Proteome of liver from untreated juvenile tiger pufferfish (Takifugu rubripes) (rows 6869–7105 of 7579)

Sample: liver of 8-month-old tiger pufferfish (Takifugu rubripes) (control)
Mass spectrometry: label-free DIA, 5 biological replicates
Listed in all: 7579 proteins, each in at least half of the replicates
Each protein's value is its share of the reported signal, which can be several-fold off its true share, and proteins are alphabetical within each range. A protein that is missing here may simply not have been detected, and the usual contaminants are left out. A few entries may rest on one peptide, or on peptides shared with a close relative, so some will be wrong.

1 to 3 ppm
Tripartite motif-containing protein 2 (A0A3B5JZ45); NACHT domain-containing protein (A0A3B5KAN4); Zinc finger, ZZ-type containing 3 (A0A3B5KQ97); UPAR/Ly6 domain-containing protein (A0A674MB86); Small EDRK-rich factor 2a (A0A674MBF2); NACHT domain-containing protein (A0A674MBT0); NACHT domain-containing protein (A0A674MCR1); Ig-like domain-containing protein (A0A674MD12); PHD finger protein 14 (A0A674MEH5); tRNA-dihydrouridine(16/17) synthase (A0A674MFF8); Activating transcription factor 1 (A0A674MFK2); VLIG-type G domain-containing protein (A0A674MFK7); C-type lectin domain-containing protein (A0A674MG10); Solute carrier family 7 member 8a (A0A674MJF0); Deoxyribonuclease-2-alpha (A0A674MJL1); Membrane-associated guanylate kinase, WW and PDZ domain-containing protein 3 (A0A674MR84); PX domain-containing protein (A0A674MYE4); U2AF homology motif (UHM) kinase 1 (A0A674MYY1); G protein-coupled receptor kinase interacting ArfGAP 2b (A0A674MZ49); Gypsy retrotransposon integrase-like protein 1 (A0A674MZM9); P-type ATPase C-terminal domain-containing protein (A0A674N409); non-specific serine/threonine protein kinase (A0A674N5Q3); SWI/SNF related, matrix associated, actin dependent regulator of chromatin, subfamily c, member 1b (A0A674NES6).
RAD1 homolog (S. pombe) (A0A674NG13); D4, zinc and double PHD fingers family 2, like (A0A674NHP0); ubiquitinyl hydrolase 1 (A0A674NHP1); Uncharacterized protein (A0A674NHV2); Calpain-3 (A0A674NJX6); Perforin 1.3 (A0A674NSL2); Mediator of RNA polymerase II transcription subunit 6 (A0A674P068); Ig-like domain-containing protein (A0A674P147); Nuclear receptor subfamily 1, group H, member 3 (A0A674P571); Golgin B1 (A0A674P9L8); Immunoglobulin heavy variable 6-1 (A0A674PG62); Nuclear receptor subfamily 5, group A, member 2 (A0A6D2X098); ATP binding cassette subfamily G member 5 (abcg5); Tyrosine-protein kinase (ABL1); Actin binding LIM protein 1 (ABLIM1); Actin-related protein 8 (actr8); 2-aminoethanethiol dioxygenase (ado); Anaphase-promoting complex subunit 2 (anapc2); Rho GTPase activating protein 21 (arhgap21); Rho GTPase activating protein 32 (ARHGAP32); Rho GTPase-activating protein 6 (arhgap6); Rho guanine nucleotide exchange factor 26 (ARHGEF26); Arpin (arpin).
ArfGAP with SH3 domain, ankyrin repeat and PH domain 2 (asap2); Uncharacterized protein (asdurf); Cysteine protease (atg4c); ATP synthase c subunit lysine N-methyltransferase (atpsckmt); Tyrosine-protein kinase (blk); KIAA0100 ortholog (BLTP2); BLOC-1 related complex subunit 6 (borcs6); BTB domain containing 1 (BTBD1); Chromosome 17 C19orf53 homolog (c17h19orf53); Calcitonin gene-related peptide type 1 receptor (calcrl); Caspase recruitment domain family member 11 (card11); Chromobox protein homolog 3 (Cbx3b); Coiled-coil domain containing 66 (ccdc66); CDC42 small effector 2 (cdc42se2); Cyclin-dependent kinase 4 (cdk4); Cyclin dependent kinase like 5 (CDKL5); Chromodomain Y like 2 (CDYL2); Centrosomal protein 350 (CEP350); DNA helicase (chd7); Hexosyltransferase (CHPF); Connector enhancer of kinase suppressor of Ras 2b (CNKSR2); Carboxypeptidase X (M14 family), member 1a (CPXM1); histone acetyltransferase (CREBBP).
Ubiquitin carboxyl-terminal hydrolase CYLD (CYLD); DAB2 interacting protein (dab2ip); Divergent protein kinase domain 1A (dipk1a); Divergent protein kinase domain 2A (dipk2a); Dual specificity phosphatase 22b (dusp22b); Dishevelled segment polarity protein 3 (dvl3); Estrogen receptor binding site associated antigen 9 (ebag9); EFR3 homolog B (EFR3B); E74-like ETS transcription factor 1 (ELF2); Estrogen related receptor alpha (esrra); Exonuclease 3'-5' domain containing 2 (exd2); Family with sequence similarity 210 member A (fam210a); Fatty acid hydroxylase domain containing 2 (faxdc2); F-box only protein 9 (fbxo9); procollagen-lysine 5-dioxygenase (fgLH2); Formin like 3 (FMNL2); Flavin-containing monooxygenase (fmo); Polypeptide N-acetylgalactosaminyltransferase (GALNT5); GRB2 associated, regulator of MAPK1-like (GAREM2); Growth arrest specific 6 (gas6); General transcription factor IIIC subunit 3 (gtf3c3); GTP binding protein 3, mitochondrial (gtpbp3); Uncharacterized protein (H2RPA1).
LIM domain and actin binding 1a (H2RPU7); ADP-ribosylation factor-like 4aa (H2T5Q4); Ankyrin repeat and LEM domain containing 2 (H2UA18); J domain-containing protein (H2UF16); Uncharacterized protein (H2UIC2); NAD-dependent protein deacylase (H2UPJ5); Phosphoethanolamine/phosphocholine phosphatase 1 (H2UYE6); Myoferlin (H2UZL7); DNA helicase (ighmbp2); Murine retrovirus integration site 1 homolog (IRAG1); non-specific serine/threonine protein kinase (irak1); Integrin subunit alpha 11 (itga11); Integrin beta (itgb5); Jupiter microtubule associated homolog 2 (jpt2); E3 ubiquitin-protein ligase KCMF1 (kcmf1); Potassium channel tetramerization domain containing 2 (kctd2); KRIT1 ankyrin repeat containing (krit1); LMBR1 domain containing 2 (lmbrd2); CXXC-type zinc finger protein 1 (LOC101061441); Tumor necrosis factor receptor superfamily member 11B-like (LOC101061564); Metal cation symporter ZIP14 (LOC101062206); Cytochrome P450, family 27, subfamily B, polypeptide 1 (LOC101062641); Epidermal growth factor receptor substrate 15-like 1 (LOC101063020).
Calpain-9-like (LOC101063143); Tyrosine-protein kinase (LOC101063191); Elongation factor 1-alpha (LOC101063194); Rho GTPase-activating protein 29 (LOC101063469); Zinc finger and BTB domain-containing protein 2 (LOC101063813); Uncharacterized LOC101063921 (LOC101063921); Protein disulfide-isomerase-like (LOC101064129); E3 ubiquitin-protein ligase TRIM62 (LOC101064351); Inter-alpha-trypsin inhibitor heavy chain H3 (LOC101065836); Uncharacterized LOC101065898 (LOC101065898); SH2 domain-containing adapter protein F (LOC101066098); Adapter protein CIKS-like (LOC101066734); Histone RNA hairpin-binding protein-like (LOC101066812); Transcription factor MafF-like (LOC101067897); Myelin protein zero-like protein 2 (LOC101068022); protein-ribulosamine 3-kinase (LOC101068065); non-specific serine/threonine protein kinase (LOC101068125); Scm polycomb group protein like 2 (LOC101068319); Adenine phosphoribosyltransferase (LOC101068658); Tumor necrosis factor receptor superfamily member 10B-like (LOC101068795); Uncharacterized LOC101068796 (LOC101068796); Rho guanine nucleotide exchange factor 12-like (LOC101069223); Endonuclease/exonuclease/phosphatase family domain-containing protein 1 (LOC101069296).
MCL1 apoptosis regulator, BCL2 family member (LOC101069436); Ras-related protein Rab-3D-like (LOC101070768); Mediator of RNA polymerase II transcription subunit 13 (LOC101071213); SET domain containing 1A, histone lysine methyltransferase (LOC101071878); cytochrome-b5 reductase (LOC101072026); ADP-ribosylation factor-like protein 5B (LOC101072782); U4/U6 small nuclear ribonucleoprotein Prp3 (LOC101073935); Synapse differentiation-inducing gene protein 1-like (LOC101074053); Guanine nucleotide-binding protein subunit gamma (LOC101074561); Atherin-like (LOC101076032); Heme transporter hrg1-A-like (LOC101076530); Replication factor C (activator 1) 3 (LOC101077142); Stromal interaction molecule 2 (LOC101077194); Disco-interacting protein 2 homolog B-A (LOC101077207); Si:ch211-79k12.1 (LOC101080006); P2Y purinoceptor 12-like (LOC101080055); Unconventional myosin-X-like (LOC101080179); Uncharacterized LOC105416818 (LOC105416818); Interferon regulatory factor 2-binding protein 1-like (LOC105417094); SUN domain-containing protein 1-like (LOC105417877); Macrophage mannose receptor 1-like (LOC105418391); Uncharacterized LOC105419503 (LOC105419503); U1-type domain-containing protein (LOC115249502).
Threonylcarbamoyl-AMP synthase (LOC115252491); Lysophosphatidylcholine acyltransferase 1-like (LPCAT1); Membrane-bound transcription factor site-2 protease (mbtps2); DNA replication licensing factor MCM6 (mcm6); Microfibril associated protein 2 (MFAP2); Methylated-DNA--protein-cysteine methyltransferase (mgmt); E3 ubiquitin-protein ligase (mgrn1); non-specific serine/threonine protein kinase (mink1); Matrix metalloproteinase-15-like (MMP15); Mitochondrial ribosomal protein S18C (mrps18c); DNA mismatch repair protein (msh6); Methylsterol monooxygenase 1 (msmo1); Methionine sulfoxide reductase B1 (msrb1); Methionine synthase reductase (MTRR); NAD(+) kinase (nadk); Neuron navigator 2 (NAV2); Neurobeachin like 1 (NBEAL1); NudE neurodevelopment protein 1 (NDE1); NADH:ubiquinone oxidoreductase complex assembly factor 2 (ndufaf2); NADH dehydrogenase [ubiquinone] 1 alpha subcomplex assembly factor 4 (ndufaf4); Nuclear factor 1 (NFIX); Nuclear factor related to kappaB binding protein (nfrkb); Nuclear receptor subfamily 2 group F member 6 (nr2f6).
Ribosome biogenesis protein NSA2 homolog (nsa2); Nuclear FMR1 interacting protein 1 (nufip1); Nuclear mitotic apparatus protein 1 (numa1); Phosphodiesterase (PDE8B); Peroxisomal ATPase PEX6 (pex6); Protein inhibitor of activated STAT, 4a (pias4a); GPI mannosyltransferase 2 (pigv); Plakophilin 1 (PKP1); Phospholipid phosphatase 2-like (PLPP2); Phenylethanolamine N-methyltransferase (PNMT); POP1 homolog, ribonuclease P/MRP subunit (POP1); Phosphopantothenoylcysteine decarboxylase (ppcdc); DNA-dependent protein kinase catalytic subunit (PRKDC); E3 ubiquitin-protein ligase parkin (prkn); Protein arginine N-methyltransferase (prmt7); Phosphatidylserine synthase (PTDSS1); C2 domain-containing protein (rab11fip1b); RAD17 checkpoint clamp loader component (rad17); Farnesylated proteins-converting enzyme 2 (RCE1); Protein RFT1 homolog (RFT1); Inactive rhomboid protein (RHBDF2); Protein RIC1 homolog (RIC1); E3 ubiquitin-protein ligase (RNF146).
Receptor tyrosine kinase like orphan receptor 1 (ROR1); S-phase cyclin A associated protein in the ER (scaper); Selenoprotein I (selenoi); Suppressor of IKBKE 1 (sike1); Mitochondrial glycine transporter (SLC25A38); Solute carrier family 25 member 53 (slc25a53); Solute carrier family 35 member C2 (slc35c2); High affinity cationic amino acid transporter 1 (SLC7A1); Nonsense-mediated mRNA decay factor SMG8 (SMG8); Sorting nexin 14 (SNX14); Sp3 transcription factor (sp3); StAR-related lipid transfer protein 5 (STARD5); TATA-box binding protein associated factor 11 (taf11); Mitochondrial import inner membrane translocase subunit Tim10 B (timm10b); Transmembrane protein 101 (tmem101); Torsin family 2 member A (tor2a); Integral membrane protein GPR175 (tpra1); TNF receptor-associated factor (TRAF2); Tetraspanin (tspan3); Tetratricopeptide repeat domain 5 (ttc5); TELO2 interacting protein 1 (TTI1); E2 ubiquitin-conjugating enzyme (ube2j2); Ubiquitin domain containing 2 (ubtd2).
Upstream stimulatory factor 1 (usf1); Ubiquitin specific peptidase 36 (usp36); Vitamin K epoxide reductase complex subunit 1-like protein 1 (vkorc1l1); WW and C2 domain containing 1 (WWC1); Zinc finger and BTB domain containing 11 (zbtb11); Palmitoyltransferase (zdhhc6); Zinc finger protein 277 (znf277).